# Canis lupus HTRA1 HtrA serine peptidase 1

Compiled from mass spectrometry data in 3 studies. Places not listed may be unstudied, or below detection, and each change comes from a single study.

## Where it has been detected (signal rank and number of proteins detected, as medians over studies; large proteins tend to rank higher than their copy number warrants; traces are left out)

  cerebrospinal fluid	no. 520 of 1000 (1 study)

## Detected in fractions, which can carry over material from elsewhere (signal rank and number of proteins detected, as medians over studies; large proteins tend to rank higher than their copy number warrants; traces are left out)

  adipose-derived mesenchymal stem cells, culture medium	no. 180 of 770 (1 study)
  dog uterine stromal cells, extracellular vesicles	no. 430 of 2200 (1 study)